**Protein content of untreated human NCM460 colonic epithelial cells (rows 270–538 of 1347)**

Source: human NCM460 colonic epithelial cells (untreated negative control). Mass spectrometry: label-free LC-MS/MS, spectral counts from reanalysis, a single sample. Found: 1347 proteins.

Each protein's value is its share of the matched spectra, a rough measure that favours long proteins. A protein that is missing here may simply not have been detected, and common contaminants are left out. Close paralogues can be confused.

RCC2 (Protein RCC2) [Q9P258]: 0.084%; UGGT1 (UDP-glucose:glycoprotein glucosyltransferase 1) [Q9NYU2]: 0.084%; CHCHD3 (MICOS complex subunit MIC19) [Q9NX63]: 0.084%; CTNNB1 (Catenin beta-1) [P35222]: 0.084%; RPLP2 (Large ribosomal subunit protein P2) [P05387]: 0.084%; PRDX4 (Peroxiredoxin-4) [Q13162]: 0.084%; EEF1G (Elongation factor 1-gamma) [P26641]: 0.084%; MSH2 (DNA mismatch repair protein Msh2) [P43246]: 0.084%; VASP (Vasodilator-stimulated phosphoprotein) [P50552]: 0.084%; ILF2 (Interleukin enhancer-binding factor 2) [Q12905]: 0.084%; PSMD1 (26S proteasome non-ATPase regulatory subunit 1) [Q99460]: 0.084%; RAB1B (Ras-related protein Rab-1B) [Q9H0U4]: 0.084%; PSAT1 (Phosphoserine aminotransferase) [Q9Y617]: 0.084%; FARSB (Phenylalanine--tRNA ligase beta subunit) [Q9NSD9]: 0.084%; RPS27A (Ubiquitin-ribosomal protein eS31 fusion protein) [P62979]: 0.084%.
PTMA (Prothymosin alpha) [P06454]: 0.084%; IARS2 (Isoleucine--tRNA ligase, mitochondrial) [Q9NSE4]: 0.084%; PRDX2 (Peroxiredoxin-2) [P32119]: 0.084%; CACYBP (Calcyclin-binding protein) [Q9HB71]: 0.084%; CAST (Calpastatin) [P20810]: 0.084%; GPI (Glucose-6-phosphate isomerase) [P06744]: 0.084%; SNRNP70 (U1 small nuclear ribonucleoprotein 70 kDa) [P08621]: 0.084%; SRRT (Serrate RNA effector molecule homolog) [Q9BXP5]: 0.084%; SART1 (U4/U6.U5 tri-snRNP-associated protein 1) [O43290]: 0.084%; POLR1G (DNA-directed RNA polymerase I subunit RPA34) [O15446]: 0.084%; XPO1 (Exportin-1) [O14980]: 0.084%; PSMA7 (Proteasome subunit alpha type-7) [O14818]: 0.084%; DLD (Dihydrolipoyl dehydrogenase, mitochondrial) [P09622]: 0.084%; LTA4H (Leukotriene A-4 hydrolase) [P09960]: 0.084%; ANXA3 (Annexin A3) [P12429]: 0.084%.
PLS3 (Plastin-3) [P13797]: 0.084%; PYGB (Glycogen phosphorylase, brain form) [P11216]: 0.084%; MKI67 (Proliferation marker protein Ki-67) [P46013]: 0.084%; MVP (Major vault protein) [Q14764]: 0.084%; NUP210 (Nuclear pore membrane glycoprotein 210) [Q8TEM1]: 0.084%; GATAD2A (Transcriptional repressor p66-alpha) [Q86YP4]: 0.084%; HUWE1 (E3 ubiquitin-protein ligase HUWE1) [Q7Z6Z7]: 0.084%; YLPM1 (YLP motif-containing protein 1) [P49750]: 0.084%; KARS1 (Lysine--tRNA ligase) [Q15046]: 0.084%; ROCK2 (Rho-associated protein kinase 2) [O75116]: 0.084%; DSG2 (Desmoglein-2) [Q14126]: 0.084%; HNRNPA0 (Heterogeneous nuclear ribonucleoprotein A0) [Q13151]: 0.084%; GTF2I (General transcription factor II-I) [P78347]: 0.084%; PSMC5 (26S proteasome regulatory subunit 8) [P62195]: 0.084%; NPEPPS (Puromycin-sensitive aminopeptidase) [P55786]: 0.084%.
HNRNPUL2 (Heterogeneous nuclear ribonucleoprotein U-like protein 2) [Q1KMD3]: 0.075%; PDCD4 (Programmed cell death protein 4) [Q53EL6]: 0.075%; GLG1 (Golgi apparatus protein 1) [Q92896]: 0.075%; TNPO1 (Transportin-1) [Q92973]: 0.075%; DPP3 (Dipeptidyl peptidase 3) [Q9NY33]: 0.075%; ACSL5 (Long-chain-fatty-acid--CoA ligase 5) [Q9ULC5]: 0.075%; HNRNPF (Heterogeneous nuclear ribonucleoprotein F) [P52597]: 0.075%; NONO (Non-POU domain-containing octamer-binding protein) [Q15233]: 0.075%; THRAP3 (Thyroid hormone receptor-associated protein 3) [Q9Y2W1]: 0.075%; GLS (Glutaminase kidney isoform, mitochondrial) [O94925]: 0.075%; PGLS (6-phosphogluconolactonase) [O95336]: 0.075%; GOT2 (Aspartate aminotransferase, mitochondrial) [P00505]: 0.075%; RPS12 (Small ribosomal subunit protein eS12) [P25398]: 0.075%; APEX1 (DNA repair nuclease/redox regulator APEX1) [P27695]: 0.075%; PEBP1 (Phosphatidylethanolamine-binding protein 1) [P30086]: 0.075%.
CCT6A (T-complex protein 1 subunit zeta) [P40227]: 0.075%; GMPS (GMP synthase [glutamine-hydrolyzing]) [P49915]: 0.075%; PSMA6 (Proteasome subunit alpha type-6) [P60900]: 0.075%; PRMT1 (Protein arginine N-methyltransferase 1) [Q99873]: 0.075%; RNPEP (Aminopeptidase B) [Q9H4A4]: 0.075%; LASP1 (LIM and SH3 domain protein 1) [Q14847]: 0.075%; PDIA6 (Protein disulfide-isomerase A6) [Q15084]: 0.075%; PRPF8 (Pre-mRNA-processing-splicing factor 8) [Q6P2Q9]: 0.075%; UBAP2L (Ubiquitin-associated protein 2-like) [Q14157]: 0.075%; HADHA (Trifunctional enzyme subunit alpha, mitochondrial) [P40939]: 0.075%; NNT (NAD(P) transhydrogenase, mitochondrial) [Q13423]: 0.075%; USO1 (General vesicular transport factor p115) [O60763]: 0.075%; EIF5B (Eukaryotic translation initiation factor 5B) [O60841]: 0.075%; AIFM1 (Apoptosis-inducing factor 1, mitochondrial) [O95831]: 0.075%; ANXA5 (Annexin A5) [P08758]: 0.075%.
HARS1 (Histidine--tRNA ligase, cytoplasmic) [P12081]: 0.075%; GOT1 (Aspartate aminotransferase, cytoplasmic) [P17174]: 0.075%; PAICS (Bifunctional phosphoribosylaminoimidazole carboxylase/phosphoribosylaminoimidazole succinocarboxamide synthetase) [P22234]: 0.075%; UQCRC2 (Cytochrome b-c1 complex subunit 2, mitochondrial) [P22695]: 0.075%; EEF1D (Elongation factor 1-delta) [P29692]: 0.075%; ECHS1 (Enoyl-CoA hydratase, mitochondrial) [P30084]: 0.075%; TALDO1 (Transaldolase) [P37837]: 0.075%; RBMX (RNA-binding motif protein, X chromosome) [P38159]: 0.075%; DDX3X (ATP-dependent RNA helicase DDX3X) [O00571]: 0.075%; IARS1 (Isoleucine--tRNA ligase, cytoplasmic) [P41252]: 0.075%; HADHB (Trifunctional enzyme subunit beta, mitochondrial) [P55084]: 0.075%; USP5 (Ubiquitin carboxyl-terminal hydrolase 5) [P45974]: 0.075%; AP2B1 (AP-2 complex subunit beta) [P63010]: 0.075%; RAN (GTP-binding nuclear protein Ran) [P62826]: 0.075%; PSMC6 (26S proteasome regulatory subunit 10B) [P62333]: 0.075%.
PPP1CA (Serine/threonine-protein phosphatase PP1-alpha catalytic subunit) [P62136]: 0.075%; CAP1 (Adenylyl cyclase-associated protein 1) [Q01518]: 0.075%; RPS6KA3 (Ribosomal protein S6 kinase alpha-3) [P51812]: 0.075%; CPT1A (Carnitine O-palmitoyltransferase 1, liver isoform) [P50416]: 0.075%; ALDH9A1 (4-trimethylaminobutyraldehyde dehydrogenase) [P49189]: 0.075%; ARCN1 (Coatomer subunit delta) [P48444]: 0.075%; HCFC1 (Host cell factor 1) [P51610]: 0.075%; PNPT1 (Polyribonucleotide nucleotidyltransferase 1, mitochondrial) [Q8TCS8]: 0.067%; PYM1 (Partner of Y14 and mago) [Q9BRP8]: 0.067%; HSD17B10 (3-hydroxyacyl-CoA dehydrogenase type-2) [Q99714]: 0.067%; VAT1 (Synaptic vesicle membrane protein VAT-1 homolog) [Q99536]: 0.067%; FUBP3 (Far upstream element-binding protein 3) [Q96I24]: 0.067%; PSPC1 (Paraspeckle component 1) [Q8WXF1]: 0.067%; LRRFIP1 (Leucine-rich repeat flightless-interacting protein 1) [Q32MZ4]: 0.067%; CIAPIN1 (Anamorsin) [Q6FI81]: 0.067%.
RBBP7 (Histone-binding protein RBBP7) [Q16576]: 0.067%; RAB11B (Ras-related protein Rab-11B) [Q15907]: 0.067%; SF3B3 (Splicing factor 3B subunit 3) [Q15393]: 0.067%; FAM120A (Constitutive coactivator of PPAR-gamma-like protein 1) [Q9NZB2]: 0.067%; SART3 (Spliceosome associated factor 3, U4/U6 recycling protein) [Q15020]: 0.067%; MCCC2 (Methylcrotonoyl-CoA carboxylase beta chain, mitochondrial) [Q9HCC0]: 0.067%; CLINT1 (Clathrin interactor 1) [Q14677]: 0.067%; SEPTIN9 (Septin-9) [Q9UHD8]: 0.067%; STOML2 (Stomatin-like protein 2, mitochondrial) [Q9UJZ1]: 0.067%; EIF3L (Eukaryotic translation initiation factor 3 subunit L) [Q9Y262]: 0.067%; CNPY2 (Protein canopy homolog 2) [Q9Y2B0]: 0.067%; LUC7L2 (Putative RNA-binding protein Luc7-like 2) [Q9Y383]: 0.067%; AFG3L2 (Mitochondrial inner membrane m-AAA protease component AFG3L2) [Q9Y4W6]: 0.067%; PLS1 (Plastin-1) [Q14651]: 0.067%; PDCD5 (Programmed cell death protein 5) [O14737]: 0.067%.
PPIB (Peptidyl-prolyl cis-trans isomerase B) [P23284]: 0.067%; RPS3 (Small ribosomal subunit protein uS3) [P23396]: 0.067%; ERP29 (Endoplasmic reticulum resident protein 29) [P30040]: 0.067%; ETFB (Electron transfer flavoprotein subunit beta) [P38117]: 0.067%; MAPRE1 (Microtubule-associated protein RP/EB family member 1) [Q15691]: 0.067%; ALDOC (Fructose-bisphosphate aldolase C) [P09972]: 0.067%; PSMD6 (26S proteasome non-ATPase regulatory subunit 6) [Q15008]: 0.067%; EIF4A3 (Eukaryotic initiation factor 4A-III) [P38919]: 0.067%; SCRIB (Protein scribble homolog) [Q14160]: 0.067%; CAPN1 (Calpain-1 catalytic subunit) [P07384]: 0.067%; ITGA2 (Integrin alpha-2) [P17301]: 0.067%; POR (NADPH--cytochrome P450 reductase) [P16435]: 0.067%; H1-2 (Histone H1.2) [P16403]: 0.067%; CBR1 (Carbonyl reductase [NADPH] 1) [P16152]: 0.067%; HNRNPL (Heterogeneous nuclear ribonucleoprotein L) [P14866]: 0.067%.
PSAP (Prosaposin) [P07602]: 0.067%; SNX2 (Sorting nexin-2) [O60749]: 0.067%; NUP214 (Nuclear pore complex protein Nup214) [P35658]: 0.067%; TBC1D4 (TBC1 domain family member 4) [O60343]: 0.067%; TRIM29 (Tripartite motif-containing protein 29) [Q14134]: 0.067%; GOLIM4 (Golgi integral membrane protein 4) [O00461]: 0.067%; TCERG1 (Transcription elongation regulator 1) [O14776]: 0.067%; PHGDH (D-3-phosphoglycerate dehydrogenase) [O43175]: 0.067%; BUB3 (Mitotic checkpoint protein BUB3) [O43684]: 0.067%; UQCRC1 (Cytochrome b-c1 complex subunit 1, mitochondrial) [P31930]: 0.067%; PLIN3 (Perilipin-3) [O60664]: 0.067%; STAT1 (Signal transducer and activator of transcription 1-alpha/beta) [P42224]: 0.067%; SARNP (SAP domain-containing ribonucleoprotein) [P82979]: 0.067%; PAK1 (Serine/threonine-protein kinase PAK 1) [Q13153]: 0.067%; CBX3 (Chromobox protein homolog 3) [Q13185]: 0.067%.
SNW1 (SNW domain-containing protein 1) [Q13573]: 0.067%; RANGAP1 (Ran GTPase-activating protein 1) [P46060]: 0.067%; NSUN2 (RNA cytosine C(5)-methyltransferase NSUN2) [Q08J23]: 0.067%; CKAP4 (Cytoskeleton-associated protein 4) [Q07065]: 0.067%; TJP1 (Tight junction protein 1) [Q07157]: 0.067%; EIF3E (Eukaryotic translation initiation factor 3 subunit E) [P60228]: 0.067%; TPD52 (Tumor protein D52) [P55327]: 0.067%; AK2 (Adenylate kinase 2, mitochondrial) [P54819]: 0.067%; ANXA11 (Annexin A11) [P50995]: 0.067%; AARS1 (Alanine--tRNA ligase, cytoplasmic) [P49588]: 0.067%; ALDH7A1 (Alpha-aminoadipic semialdehyde dehydrogenase) [P49419]: 0.067%; NSF (Vesicle-fusing ATPase) [P46459]: 0.067%; RBM12 (RNA-binding protein 12) [Q9NTZ6]: 0.059%; ERO1A (ERO1-like protein alpha) [Q96HE7]: 0.059%; SMC4 (Structural maintenance of chromosomes protein 4) [Q9NTJ3]: 0.059%.
TIGAR (Fructose-2,6-bisphosphatase TIGAR) [Q9NQ88]: 0.059%; DCTPP1 (dCTP pyrophosphatase 1) [Q9H773]: 0.059%; NAP1L4 (Nucleosome assembly protein 1-like 4) [Q99733]: 0.059%; PHB2 (Prohibitin-2) [Q99623]: 0.059%; CDC5L (Cell division cycle 5-like protein) [Q99459]: 0.059%; ZFR (Zinc finger RNA-binding protein) [Q96KR1]: 0.059%; INF2 (Inverted formin-2) [Q27J81]: 0.059%; EFHD2 (EF-hand domain-containing protein D2) [Q96C19]: 0.059%; ATXN2L (Ataxin-2-like protein) [Q8WWM7]: 0.059%; GEMIN5 (Gem-associated protein 5) [Q8TEQ6]: 0.059%; NUP93 (Nuclear pore complex protein Nup93) [Q8N1F7]: 0.059%; IRF2BP2 (Interferon regulatory factor 2-binding protein 2) [Q7Z5L9]: 0.059%; NAPRT (Nicotinate phosphoribosyltransferase) [Q6XQN6]: 0.059%; CPSF6 (Cleavage and polyadenylation specificity factor subunit 6) [Q16630]: 0.059%; PSMD5 (26S proteasome non-ATPase regulatory subunit 5) [Q16401]: 0.059%.
GOLGB1 (Golgin subfamily B member 1) [Q14789]: 0.059%; SMC1A (Structural maintenance of chromosomes protein 1A) [Q14683]: 0.059%; RBM39 (RNA-binding protein 39) [Q14498]: 0.059%; PARP4 (Protein mono-ADP-ribosyltransferase PARP4) [Q9UKK3]: 0.059%; SAE1 (SUMO-activating enzyme subunit 1) [Q9UBE0]: 0.059%; PSME1 (Proteasome activator complex subunit 1) [Q06323]: 0.059%; DNPEP (Aspartyl aminopeptidase) [Q9ULA0]: 0.059%; RAD23B (UV excision repair protein RAD23 homolog B) [P54727]: 0.059%; TPT1 (Translationally-controlled tumor protein) [P13693]: 0.059%; ANP32A (Acidic leucine-rich nuclear phosphoprotein 32 family member A) [P39687]: 0.059%; RPS21 (Small ribosomal subunit protein eS21) [P63220]: 0.059%; SRSF2 (Serine/arginine-rich splicing factor 2) [Q01130]: 0.059%; ERH (Enhancer of rudimentary homolog) [P84090]: 0.059%; TMSB10 (Thymosin beta-10) [P63313]: 0.059%; ZYX (Zyxin) [Q15942]: 0.059%.
KHDRBS1 (KH domain-containing, RNA-binding, signal transduction-associated protein 1) [Q07666]: 0.059%; PDAP1 (28 kDa heat- and acid-stable phosphoprotein) [Q13442]: 0.059%; YARS1 (Tyrosine--tRNA ligase, cytoplasmic) [P54577]: 0.059%; CORO1C (Coronin-1C) [Q9ULV4]: 0.059%; CAPG (Macrophage-capping protein) [P40121]: 0.059%; FUS (RNA-binding protein FUS) [P35637]: 0.059%; EPCAM (Epithelial cell adhesion molecule) [P16422]: 0.059%; IPO7 (Importin-7) [O95373]: 0.059%; COPG1 (Coatomer subunit gamma-1) [Q9Y678]: 0.059%; SUGT1 (Protein SGT1 homolog) [Q9Y2Z0]: 0.059%; NOP58 (Nucleolar protein 58) [Q9Y2X3]: 0.059%; GDA (Guanine deaminase) [Q9Y2T3]: 0.059%; UBQLN1 (Ubiquilin-1) [Q9UMX0]: 0.059%; DCTN2 (Dynactin subunit 2) [Q13561]: 0.059%; ARHGEF1 (Rho guanine nucleotide exchange factor 1) [Q92888]: 0.059%.
EPS8 (Epidermal growth factor receptor kinase substrate 8) [Q12929]: 0.059%; EIF2S2 (Eukaryotic translation initiation factor 2 subunit 2) [P20042]: 0.059%; UCHL3 (Ubiquitin carboxyl-terminal hydrolase isozyme L3) [P15374]: 0.059%; GSPT1 (Eukaryotic peptide chain release factor GTP-binding subunit ERF3A) [P15170]: 0.059%; APEH (Acylamino-acid-releasing enzyme) [P13798]: 0.059%; PCNA (Proliferating cell nuclear antigen) [P12004]: 0.059%; PARP1 (Poly [ADP-ribose] polymerase 1) [P09874]: 0.059%; LGALS1 (Galectin-1) [P09382]: 0.059%; PDHA1 (Pyruvate dehydrogenase E1 component subunit alpha, somatic form, mitochondrial) [P08559]: 0.059%; SSB (Lupus La protein) [P05455]: 0.059%; RPLP0 (Large ribosomal subunit protein uL10) [P05388]: 0.059%; ATP1B1 (Sodium/potassium-transporting ATPase subunit beta-1) [P05026]: 0.059%; GSR (Glutathione reductase, mitochondrial) [P00390]: 0.059%; STAU1 (Double-stranded RNA-binding protein Staufen homolog 1) [O95793]: 0.059%; EIF3G (Eukaryotic translation initiation factor 3 subunit G) [O75821]: 0.059%.
PPM1G (Protein phosphatase 1G) [O15355]: 0.059%; PFAS (Phosphoribosylformylglycinamidine synthase) [O15067]: 0.059%; DNM1L (Dynamin-1-like protein) [O00429]: 0.059%; SUPT5H (Transcription elongation factor SPT5) [O00267]: 0.059%; AIMP1 (Aminoacyl tRNA synthase complex-interacting multifunctional protein 1) [Q12904]: 0.059%; PGRMC1 (Membrane-associated progesterone receptor component 1) [O00264]: 0.059%; ACOT7 (Cytosolic acyl coenzyme A thioester hydrolase) [O00154]: 0.059%; PDLIM1 (PDZ and LIM domain protein 1) [O00151]: 0.059%; SFN (14-3-3 protein sigma) [P31947]: 0.059%; PYGL (Glycogen phosphorylase, liver form) [P06737]: 0.059%; XRCC1 (DNA repair protein XRCC1) [P18887]: 0.059%; ASS1 (Argininosuccinate synthase) [P00966]: 0.059%; CSRP1 (Cysteine and glycine-rich protein 1) [P21291]: 0.059%; EMD (Emerin) [P50402]: 0.059%; OGDH (2-oxoglutarate dehydrogenase complex component E1) [Q02218]: 0.059%.
NCBP1 (Nuclear cap-binding protein subunit 1) [Q09161]: 0.059%; PSMD4 (26S proteasome non-ATPase regulatory subunit 4) [P55036]: 0.059%; FBL (rRNA 2'-O-methyltransferase fibrillarin) [P22087]: 0.059%; SF3A3 (Splicing factor 3A subunit 3) [Q12874]: 0.059%; ALDH18A1 (Delta-1-pyrroline-5-carboxylate synthase) [P54886]: 0.059%; COPB1 (Coatomer subunit beta) [P53618]: 0.059%; PRPS1 (Ribose-phosphate pyrophosphokinase 1) [P60891]: 0.059%; BCAP31 (B-cell receptor-associated protein 31) [P51572]: 0.059%; LRBA (Lipopolysaccharide-responsive and beige-like anchor protein) [P50851]: 0.059%; PGD (6-phosphogluconate dehydrogenase, decarboxylating) [P52209]: 0.059%; FKBP3 (Peptidyl-prolyl cis-trans isomerase FKBP3) [Q00688]: 0.059%; DDX6 (Probable ATP-dependent RNA helicase DDX6) [P26196]: 0.059%; QARS1 (Glutamine--tRNA ligase) [P47897]: 0.059%; RPL5 (Large ribosomal subunit protein uL18) [P46777]: 0.059%; PSMC4 (26S proteasome regulatory subunit 6B) [P43686]: 0.059%.
MTREX (Exosome RNA helicase MTR4) [P42285]: 0.059%; EIF2S3 (Eukaryotic translation initiation factor 2 subunit 3) [P41091]: 0.059%; PTBP1 (Polypyrimidine tract-binding protein 1) [P26599]: 0.059%; GDI2 (Rab GDP dissociation inhibitor beta) [P50395]: 0.059%; MDH1 (Malate dehydrogenase, cytoplasmic) [P40925]: 0.059%; RPA1 (Replication protein A 70 kDa DNA-binding subunit) [P27694]: 0.059%; PFDN5 (Prefoldin subunit 5) [Q99471]: 0.05%; PUS7 (Pseudouridylate synthase 7 homolog) [Q96PZ0]: 0.05%; RSF1 (Remodeling and spacing factor 1) [Q96T23]: 0.05%; UTP14A (U3 small nucleolar RNA-associated protein 14 homolog A) [Q9BVJ6]: 0.05%; NUP88 (Nuclear pore complex protein Nup88) [Q99567]: 0.05%; CPNE1 (Copine-1) [Q99829]: 0.05%; ELAC2 (Zinc phosphodiesterase ELAC protein 2) [Q9BQ52]: 0.05%; ERP44 (Endoplasmic reticulum resident protein 44) [Q9BS26]: 0.05%.